3-Hydroxypalmitic acid

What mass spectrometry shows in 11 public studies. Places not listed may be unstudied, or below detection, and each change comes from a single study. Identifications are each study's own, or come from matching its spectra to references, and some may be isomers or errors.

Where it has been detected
cultured cells (Escherichia coli); 3 studies
heart (Mus musculus); 2 studies
cultured cells (Acinetobacter johnsonii); 1 study
cultured cells (Acinetobacter radioresistens); 1 study
blood plasma (Bos taurus); 1 study
uterine fluid (Bos taurus); 1 study
feces (Felis catus); 1 study
feces (Homo sapiens); 1 study
liver (Macaca fascicularis); 1 study
blood serum (Macaca fascicularis); 1 study
hepatic portal vein serum (Macaca fascicularis); 1 study
cultured cells (Salmonella enterica); 1 study

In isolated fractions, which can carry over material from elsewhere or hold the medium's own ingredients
cultured cells, culture medium (Acinetobacter johnsonii); 1 study
cultured cells, culture medium (Acinetobacter radioresistens); 1 study

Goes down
clindamycin with placebo (days 26-28) vs baseline [feces of healthy adult domestic shorthair cats]: 3.4-fold (n=8)